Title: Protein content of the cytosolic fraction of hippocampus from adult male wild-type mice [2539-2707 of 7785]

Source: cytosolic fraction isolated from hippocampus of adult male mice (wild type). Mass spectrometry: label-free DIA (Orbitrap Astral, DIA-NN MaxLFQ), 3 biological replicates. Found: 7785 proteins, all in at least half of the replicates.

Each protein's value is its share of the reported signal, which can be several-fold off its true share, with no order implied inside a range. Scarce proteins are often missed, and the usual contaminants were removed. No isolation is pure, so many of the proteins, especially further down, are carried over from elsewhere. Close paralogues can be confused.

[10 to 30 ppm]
Acacb, Acetyl-CoA carboxylase 2: usual location: mitochondrion
Acan, Aggrecan core protein: usual location: secreted and extracellular space
Actmap, Actin maturation protease: usual location: cytoplasm
Aldh1b1, Aldehyde dehydrogenase X, mitochondrial: usual location: mitochondrion
Als2, Alsin
Anxa2, Annexin A2: usual location: secreted and extracellular space
Apba1, Amyloid-beta A4 precursor protein-binding family A member 1: usual location: cytoplasm and perinuclear region
Arf2, ADP-ribosylation factor 2: usual location: Golgi
Arhgap32, Rho GTPase-activating protein 32: usual location: postsynaptic density and cell projection
Arhgef6, Rho guanine nucleotide exchange factor 6: usual location: cell projection and lamellipodium
Atg13, Autophagy-related protein 13: usual location: cytoplasm and cytosol
Atg4b, Cysteine protease ATG4B: usual location: cytoplasm and cytosol
Atg5, Autophagy protein 5: usual location: cytoplasm and preautophagosomal structure membrane
Atpaf1, ATP synthase mitochondrial F1 complex assembly factor 1: usual location: mitochondrion
Atrx, Transcriptional regulator ATRX: usual location: nucleus and chromosome
Bag5, BAG family molecular chaperone regulator 5
Bcap29, B-cell receptor-associated protein 29: usual location: endoplasmic reticulum
Bcl2l2, Bcl-2-like protein 2: usual location: mitochondrion
Bid, BH3-interacting domain death agonist: usual location: cytoplasm and mitochondrion
Bri3bp, BRI3-binding protein: usual location: mitochondrion
Cab39l, Calcium-binding protein 39-like
Camlg, Guided entry of tail-anchored proteins factor CAMLG: usual location: endoplasmic reticulum
Castor2, Cytosolic arginine sensor for mTORC1 subunit 2: usual location: cytoplasm and cytosol
Cat, Catalase: usual location: peroxisome
Cdc123, Translation initiation factor eIF2 assembly protein: usual location: cytoplasm
Cdc23, Cell division cycle protein 23 homolog
Cdk5r1, Cyclin-dependent kinase 5 activator 1: usual location: cell membrane and cell projection
Chn1, N-chimaerin
Cntn2, Contactin-2: usual location: cell membrane
Cog6, Conserved oligomeric Golgi complex subunit 6: usual location: Golgi
Commd9, COMM domain-containing protein 9: usual location: nucleus and cytoplasmic vesicle
Cox7a2, Cytochrome c oxidase subunit 7A2, mitochondrial: usual location: mitochondrion
Cpne3, Copine-3: usual location: nucleus and cytoplasm
Cuedc2, CUE domain-containing protein 2: usual location: cytoplasm and nucleus
Cuta, Protein CutA
Dcaf11, DDB1- and CUL4-associated factor 11
Dcaf7, DDB1- and CUL4-associated factor 7: usual location: cytoplasm and nucleus
Dcun1d1, DCN1-like protein 1: usual location: nucleus and cytoplasm
Ddhd2, Triacylglycerol hydrolase DDHD2: usual location: cytoplasm and cytosol
Ddx19a, ATP-dependent RNA helicase DDX19A: usual location: cytoplasm and nucleus
Dgki, Diacylglycerol kinase iota: usual location: cell projection and axon
Dglucy, D-glutamate cyclase, mitochondrial: usual location: mitochondrion
Dhdh, Trans-1,2-dihydrobenzene-1,2-diol dehydrogenase
Dnajb2, DnaJ homolog subfamily B member 2: usual location: cytoplasm and nucleus
Dpp10, Inactive dipeptidyl peptidase 10: usual location: cell membrane
Dsp, Desmoplakin: usual location: cell junction and desmosome
Eefsec, Selenocysteine-specific elongation factor: usual location: cytoplasm and nucleus
Eif2b2, Translation initiation factor eIF2B subunit beta: usual location: cytoplasm and cytosol
Ero1a, ERO1-like protein alpha: usual location: endoplasmic reticulum and Golgi
Errfi1, ERBB receptor feedback inhibitor 1: usual location: cytoplasm and cell membrane
Exoc1, Exocyst complex component 1: usual location: midbody and midbody ring
Exoc3, Exocyst complex component 3: usual location: cytoplasm and perinuclear region
Fech, Ferrochelatase, mitochondrial: usual location: mitochondrion
Fhl2, Four and a half LIM domains protein 2: usual location: cytoplasm and nucleus
Gabrb1, Gamma-aminobutyric acid receptor subunit beta-1: usual location: postsynaptic cell membrane and cell membrane
Gan, Gigaxonin: usual location: cytoplasm and cytoskeleton
Gbe1, 1,4-alpha-glucan-branching enzyme
Gfpt1, Glutamine--fructose-6-phosphate aminotransferase [isomerizing] 1
Gipc1, PDZ domain-containing protein GIPC1: usual location: cytoplasm and membrane
Gne, Bifunctional UDP-N-acetylglucosamine 2-epimerase/N-acetylmannosamine kinase: usual location: cytoplasm and cytosol
Golga1, Golgin subfamily A member 1: usual location: Golgi and cytoplasmic vesicle
Gpld1, Phosphatidylinositol-glycan-specific phospholipase D: usual location: secreted
Gpt, Alanine aminotransferase 1: usual location: cytoplasm
Grm5, Metabotropic glutamate receptor 5: usual location: cell membrane
Gtf2f1, General transcription factor IIF subunit 1: usual location: nucleus
Haghl, Hydroxyacylglutathione hydrolase-like protein
Hdhd5, Haloacid dehalogenase-like hydrolase domain-containing 5
Hivep2, Transcription factor HIVEP2: usual location: nucleus
Hpx, Hemopexin: usual location: secreted
Hsd17b4, Peroxisomal multifunctional enzyme type 2: usual location: peroxisome
Hspbp1, Hsp70-binding protein 1
Htatsf1, 17S U2 SnRNP complex component HTATSF1: usual location: nucleus and chromosome
Iars2, Isoleucine--tRNA ligase, mitochondrial: usual location: mitochondrion
Ift22, Intraflagellar transport protein 22 homolog: usual location: cell projection and cilium
Ireb2, Iron-responsive element-binding protein 2: usual location: cytoplasm
Irgm1, Immunity-related GTPase family M protein 1: usual location: Golgi and cell membrane
Itpk1, Inositol-tetrakisphosphate 1-kinase
Kdm1a, Lysine-specific histone demethylase 1A: usual location: nucleus and chromosome
Kif5a, Kinesin heavy chain isoform 5A: usual location: cytoplasm and perinuclear region
Kyat1, Kynurenine--oxoglutarate transaminase 1: usual location: cytoplasm and cytosol
Lamp2, Lysosome-associated membrane glycoprotein 2: usual location: lysosome and endosome membrane
Lrba, Lipopolysaccharide-responsive and beige-like anchor protein: usual location: cell membrane and endoplasmic reticulum
Lrrc57, Leucine-rich repeat-containing protein 57: usual location: membrane
Macrod1, ADP-ribose glycohydrolase MACROD1: usual location: nucleus
Map3k7, Mitogen-activated protein kinase kinase kinase 7: usual location: cytoplasm and cell membrane
Mbnl2, Muscleblind-like protein 2: usual location: nucleus and cytoplasm
Mesd, LRP chaperone MESD: usual location: endoplasmic reticulum
Mvk, Mevalonate kinase: usual location: cytoplasm and peroxisome
Naa25, N-alpha-acetyltransferase 25, NatB auxiliary subunit: usual location: cytoplasm
Nav1, Neuron navigator 1: usual location: cytoplasm and cytoskeleton
Nbas
Nck1, SH2/SH3 adapter protein Nck1: usual location: cytoplasm and endoplasmic reticulum
Ndn, Necdin: usual location: cytoplasm and nucleus
Necap2, Adaptin ear-binding coat-associated protein 2: usual location: cytoplasmic vesicle and clathrin-coated vesicle membrane
Nln, Neurolysin, mitochondrial: usual location: mitochondrion and cytoplasm
Nme3, Nucleoside diphosphate kinase 3: usual location: mitochondrion and cytoplasm
Nme7, Nucleoside diphosphate kinase homolog 7: usual location: cytoplasm and cytoskeleton
Nsun2, RNA cytosine C(5)-methyltransferase NSUN2: usual location: nucleus and nucleolus
Ntrk2, BDNF/NT-3 growth factors receptor: usual location: cell membrane and endosome membrane
Nudcd1, NudC domain-containing protein 1: usual location: cytoplasm and nucleus
Nup62, Nuclear pore glycoprotein p62: usual location: nucleus and nuclear pore complex
Olfm1, Noelin: usual location: secreted and synapse
Papss2, Bifunctional 3'-phosphoadenosine 5'-phosphosulfate synthase 2
Pclo, Protein piccolo: usual location: presynaptic active zone
Pdcd5, Programmed cell death protein 5
Pdcl, Phosducin-like protein: usual location: cell projection and cilium
Pelp1, Proline-, glutamic acid- and leucine-rich protein 1: usual location: nucleus and nucleolus
Pfkfb2, 6-phosphofructo-2-kinase/fructose-2,6-bisphosphatase 2
Phax, Phosphorylated adapter RNA export protein: usual location: nucleus and nucleoplasm
Pik3r4, Phosphoinositide 3-kinase regulatory subunit 4: usual location: late endosome and cytoplasmic vesicle
Pikfyve, 1-phosphatidylinositol 3-phosphate 5-kinase: usual location: endosome membrane and early endosome membrane
Pnck, Calcium/calmodulin-dependent protein kinase type 1B: usual location: cytoplasm and nucleus
Ppfia1
Ppfia2, Liprin-alpha-2: usual location: cytoplasm and cell surface
Ppip5k1, Inositol hexakisphosphate and diphosphoinositol-pentakisphosphate kinase 1: usual location: cytoplasm and cytosol
Ppp1r12c, Protein phosphatase 1 regulatory subunit 12C: usual location: cytoplasm and cytoskeleton
Ppp1r21, Protein phosphatase 1 regulatory subunit 21: usual location: early endosome
Prkcd, Protein kinase C delta type: usual location: cytoplasm and perinuclear region
Prmt8, Protein arginine N-methyltransferase 8: usual location: cell membrane
Prpf31, U4/U6 small nuclear ribonucleoprotein Prp31: usual location: nucleus and cajal body
Prps1l1
Rabif, Guanine nucleotide exchange factor MSS4
Rae1, mRNA export factor: usual location: cytoplasm and nucleus
Rras, Ras-related protein R-Ras: usual location: cell membrane
Rsu1, Ras suppressor protein 1
Sash1, SAM and SH3 domain-containing protein 1: usual location: cytoplasm
Sbds, Ribosome maturation protein SBDS: usual location: cytoplasm and nucleus
Scn2a, Sodium channel protein type 2 subunit alpha: usual location: cell membrane
Sec23b, Protein transport protein Sec23B: usual location: cytoplasmic vesicle and copii-coated vesicle membrane
Shank2, SH3 and multiple ankyrin repeat domains protein 2: usual location: apical cell membrane and cytoplasm
Slc44a1, Choline transporter-like protein 1: usual location: cell membrane and mitochondrion
Smarca2, SWI/SNF-related matrix-associated actin-dependent regulator of chromatin subfamily A member 2: usual location: nucleus
Sorl1, Sortilin-related receptor: usual location: Golgi and endosome membrane
Sphk2, Sphingosine kinase 2: usual location: lysosome and cytoplasm
Sphkap, A-kinase anchor protein SPHKAP: usual location: cytoplasm
Stk38l, Serine/threonine-protein kinase 38-like: usual location: cytoplasm and cytoskeleton
Stx6, Syntaxin-6: usual location: Golgi and recycling endosome membrane
Syt2, Synaptotagmin-2: usual location: cytoplasmic vesicle and secretory vesicle
Tanc1, Protein TANC1: usual location: postsynaptic density
Tbc1d9b, TBC1 domain family member 9B: usual location: membrane
Tbcc, Tubulin-specific chaperone C: usual location: cytoplasm
Tcerg1, Transcription elongation regulator 1: usual location: nucleus
Tcp11l1, T-complex protein 11-like protein 1
Timm23, Mitochondrial import inner membrane translocase subunit Tim23: usual location: mitochondrion
Tjp2, Tight junction protein 2: usual location: cell junction and adherens junction
Tnfrsf21, Tumor necrosis factor receptor superfamily member 21: usual location: cell membrane
Top3b, DNA topoisomerase 3-beta-1
Tpmt, Thiopurine S-methyltransferase: usual location: cytoplasm
Trappc12, Trafficking protein particle complex subunit 12: usual location: endoplasmic reticulum and nucleus
Trappc2l, Trafficking protein particle complex subunit 2-like protein: usual location: cytoplasm and perinuclear region
Trmt61a, tRNA (adenine(58)-N(1))-methyltransferase catalytic subunit TRMT61A: usual location: nucleus
Tsc2, Tuberin: usual location: lysosome and cytoplasm
Ttc27, Tetratricopeptide repeat protein 27
U2surp, U2 snRNP-associated SURP motif-containing protein: usual location: nucleus
Uap1, UDP-N-acetylhexosamine pyrophosphorylase: usual location: cytoplasm and cytosol
Ube2h, Ubiquitin-conjugating enzyme E2 H
Uqcr10, Cytochrome b-c1 complex subunit 9: usual location: mitochondrion
Usp4, Ubiquitin carboxyl-terminal hydrolase 4: usual location: cytoplasm and nucleus
Vamp4, Vesicle-associated membrane protein 4: usual location: Golgi
Vcpkmt, Protein N-lysine methyltransferase METTL21D: usual location: cytoplasm
Vipas39, Spermatogenesis-defective protein 39 homolog: usual location: cytoplasm and cytoplasmic vesicle
Vma21, Vacuolar ATPase assembly integral membrane protein Vma21: usual location: endoplasmic reticulum and cytoplasmic vesicle
Vps13a, Intermembrane lipid transfer protein VPS13A: usual location: mitochondrion and endoplasmic reticulum
Wdr12, Ribosome biogenesis protein WDR12: usual location: nucleus and nucleolus
Wdr48, WD repeat-containing protein 48: usual location: nucleus and cytoplasm
Ythdf2, YTH domain-containing family protein 2: usual location: cytoplasm and cytosol
Zc3h7b
Znhit6, Box C/D snoRNA protein 1
Zranb2, Zinc finger Ran-binding domain-containing protein 2: usual location: nucleus